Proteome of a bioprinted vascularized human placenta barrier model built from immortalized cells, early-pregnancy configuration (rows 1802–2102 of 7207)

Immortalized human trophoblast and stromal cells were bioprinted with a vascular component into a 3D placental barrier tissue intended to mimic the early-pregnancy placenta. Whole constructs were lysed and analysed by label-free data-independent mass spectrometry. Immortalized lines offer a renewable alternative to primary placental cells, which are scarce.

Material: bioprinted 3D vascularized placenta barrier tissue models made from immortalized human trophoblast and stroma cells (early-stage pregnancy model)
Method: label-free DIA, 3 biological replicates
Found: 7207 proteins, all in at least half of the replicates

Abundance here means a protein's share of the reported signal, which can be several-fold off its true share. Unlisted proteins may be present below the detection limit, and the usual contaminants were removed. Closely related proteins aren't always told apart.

NSFL1C: 71 ppm
ATP6V1H: 71 ppm
ETFDH: 71 ppm
LCMT1: 71 ppm
PCYT1A: 71 ppm
SLC22A11: 71 ppm
PAPOLA: 71 ppm
AFM: 71 ppm
PALM2AKAP2: 71 ppm
MAP4K4: 71 ppm
HIP1R: 71 ppm
MCTS1: 71 ppm
BAG6: 70 ppm
ST13: 70 ppm
EMD: 70 ppm
PSPC1: 70 ppm
RPA2: 70 ppm
SRRM1: 70 ppm
MRC2: 70 ppm
DGLUCY: 70 ppm
MTX1: 70 ppm
ZC3HAV1L: 70 ppm
LEMD2: 70 ppm
BMP1: 70 ppm
PGAM5: 70 ppm
CLPTM1: 70 ppm
NEDD8: 70 ppm
GSDME: 70 ppm
RDH14: 70 ppm
KIF13B: 70 ppm
ERG28: 70 ppm
RALGAPA2: 70 ppm
TBL2: 70 ppm
DAP3: 70 ppm
ME1: 70 ppm
METAP1: 70 ppm
CLPX: 70 ppm
RTCA: 70 ppm
ELP3: 70 ppm
SEL1L: 69 ppm
LDLR: 69 ppm
DNAJC11: 69 ppm
RASIP1: 69 ppm
DST: 69 ppm
AFAP1L2: 69 ppm
UBE2Z: 69 ppm
EXOC6B: 69 ppm
ALDH6A1: 69 ppm
VTA1: 69 ppm
NUP188: 69 ppm
PPP2R5D: 69 ppm
MRPS22: 69 ppm
NADSYN1: 69 ppm
PAK1IP1: 69 ppm
CPSF3: 69 ppm
PPIH: 69 ppm
CC2D1A: 69 ppm
WDHD1: 68 ppm
PRKAG1: 68 ppm
SPART: 68 ppm
GOLIM4: 68 ppm
COX6C: 68 ppm
TAPBP: 68 ppm
COX5B: 68 ppm
UBE4B: 68 ppm
SNX9: 68 ppm
SRSF5: 68 ppm
RFC5: 68 ppm
RAB34: 68 ppm
NDRG3: 68 ppm
NEU1: 68 ppm
PTER: 68 ppm
DOCK7: 68 ppm
WDR44: 68 ppm
U2AF1: 68 ppm
TFG: 68 ppm
PNN: 68 ppm
RAB8B: 68 ppm
GNPDA1: 68 ppm
UBASH3B: 68 ppm
TMEM11: 68 ppm
FRYL: 67 ppm
RPS23: 67 ppm
DCTN2: 67 ppm
DNAJA3: 67 ppm
HDAC6: 67 ppm
VCAN: 67 ppm
NMI: 67 ppm
EMC2: 67 ppm
MAGED2: 67 ppm
SH3GL1: 67 ppm
UTP20: 67 ppm
ATAD1: 67 ppm
MUC1: 67 ppm
NME1: 67 ppm
TAP1: 67 ppm
RCN2: 67 ppm
HIBCH: 67 ppm
TRAM1: 67 ppm
FOLR1: 67 ppm
PEG10: 66 ppm
GATD3B: 66 ppm
GNAQ: 66 ppm
PEX11B: 66 ppm
CSTF1: 66 ppm
VKORC1L1: 66 ppm
PRPSAP1: 66 ppm
INPPL1: 66 ppm
ARHGAP29: 66 ppm
CNTNAP1: 66 ppm
GNL3: 66 ppm
GOLGA5: 66 ppm
TRIP12: 66 ppm
DNAJB1: 66 ppm
IDH3G: 66 ppm
LY75: 66 ppm
GNPNAT1: 66 ppm
DECR2: 66 ppm
PNPLA6: 66 ppm
RER1: 66 ppm
PSMG2: 66 ppm
MRPS27: 66 ppm
CAMK2D: 65 ppm
NDUFC2: 65 ppm
DDAH1: 65 ppm
ERLIN1: 65 ppm
EIF3J: 65 ppm
GALNT1: 65 ppm
ACOX1: 65 ppm
HMGB2: 64 ppm
FAM114A2: 64 ppm
TCIRG1: 64 ppm
CD2AP: 64 ppm
NUP214: 64 ppm
ERP29: 64 ppm
NAXE: 64 ppm
APLP2: 64 ppm
AAAS: 64 ppm
HYI: 64 ppm
WRNIP1: 64 ppm
MIA3: 64 ppm
GPX4: 64 ppm
LPCAT2: 64 ppm
CRELD1: 64 ppm
SSBP1: 64 ppm
MAOA: 64 ppm
AK2: 64 ppm
PRPS2: 64 ppm
SUN2: 63 ppm
ATM: 63 ppm
NDUFB3: 63 ppm
IGSF8: 63 ppm
DERA: 63 ppm
NFKB1: 63 ppm
VPS45: 63 ppm
HMGA1: 63 ppm
MICALL1: 63 ppm
PRPSAP2: 63 ppm
PSMB3: 63 ppm
MON2: 63 ppm
SNAP23: 63 ppm
PAIP1: 63 ppm
EIF2B5: 63 ppm
MAP2K2: 62 ppm
EIF4G3: 62 ppm
LSM2: 62 ppm
PGRMC1: 62 ppm
OSBPL3: 62 ppm
NDUFA10: 62 ppm
NUP160: 62 ppm
ABHD12: 62 ppm
GAK: 62 ppm
CD276: 62 ppm
XAB2: 62 ppm
ALCAM: 62 ppm
ERLIN2: 62 ppm
TMX2: 62 ppm
SLC25A12: 62 ppm
TMEM30A: 62 ppm
HTATSF1: 62 ppm
PDS5B: 62 ppm
EIF2B2: 62 ppm
YBX3: 62 ppm
CASK: 62 ppm
VAC14: 61 ppm
EDEM3: 61 ppm
CAT: 61 ppm
FAP: 61 ppm
GOPC: 61 ppm
CASP7: 61 ppm
WDR36: 61 ppm
ELP2: 61 ppm
LARP7: 61 ppm
EPB41L1: 61 ppm
TUBB2A: 61 ppm
RRP12: 61 ppm
CWF19L1: 61 ppm
YBX1: 61 ppm
PURA: 61 ppm
ACOX3: 61 ppm
PELP1: 61 ppm
TRIM29: 61 ppm
TARS2: 61 ppm
GALNT3: 61 ppm
FHIP2A: 61 ppm
VCPIP1: 61 ppm
CSK: 61 ppm
SMARCC1: 61 ppm
TIGAR: 61 ppm
SERBP1: 61 ppm
EPHA2: 61 ppm
PTPN12: 60 ppm
TAP2: 60 ppm
ZFYVE19: 60 ppm
RPS27: 60 ppm
ATP5MK: 60 ppm
PTPN23: 60 ppm
FBXO22: 60 ppm
HTATIP2: 60 ppm
VPS18: 60 ppm
PRPF40A: 60 ppm
ABHD11: 60 ppm
HMGCL: 60 ppm
GOLM1: 60 ppm
BCCIP: 60 ppm
AFG2A: 60 ppm
LAMC2: 60 ppm
NPEPL1: 60 ppm
ERLEC1: 60 ppm
IPO11: 59 ppm
TBC1D13: 59 ppm
UBE3C: 59 ppm
FUCA2: 59 ppm
PPP1R13L: 59 ppm
SMARCA1: 59 ppm
ARIH1: 59 ppm
NUF2: 59 ppm
NCAPH: 59 ppm
SIAE: 59 ppm
RDH13: 59 ppm
CADM1: 59 ppm
THEM6: 59 ppm
F10: 59 ppm
HDAC1: 59 ppm
ACOT13: 59 ppm
FOCAD: 59 ppm
HSD17B11: 59 ppm
ARL2: 59 ppm
SCYL2: 59 ppm
TNPO2: 59 ppm
TSG101: 59 ppm
AIP: 59 ppm
LUC7L3: 59 ppm
HIP1: 59 ppm
HEATR3: 59 ppm
EML3: 59 ppm
TNKS1BP1: 59 ppm
DDB2: 59 ppm
PPFIBP1: 58 ppm
KNTC1: 58 ppm
TCAF2: 58 ppm
MOB4: 58 ppm
VAV2: 58 ppm
CLU: 58 ppm
AP1M2: 58 ppm
SIN3A: 58 ppm
PALLD: 58 ppm
RPS28: 58 ppm
PTCD3: 58 ppm
CTDP1: 58 ppm
RELCH: 58 ppm
PPP1CC: 58 ppm
RTRAF: 58 ppm
PARP14: 58 ppm
PROS1: 58 ppm
TP53: 58 ppm
NACC1: 58 ppm
VPS35L: 58 ppm
SIL1: 58 ppm
PTGFRN: 58 ppm
PPP2R5E: 58 ppm
TRIO: 57 ppm
RTF1: 57 ppm
OCRL: 57 ppm
COL5A1: 57 ppm
P3H4: 57 ppm
HGS: 57 ppm
DBNL: 57 ppm
RP2: 57 ppm
ELAC2: 57 ppm
MCU: 57 ppm
PARD3: 57 ppm
TMED3: 57 ppm
TTC27: 57 ppm
DHX30: 57 ppm
TBCE: 57 ppm
PIK3CB: 57 ppm
PSMF1: 57 ppm
PIK3C2A: 57 ppm
HGF: 57 ppm
CLPB: 57 ppm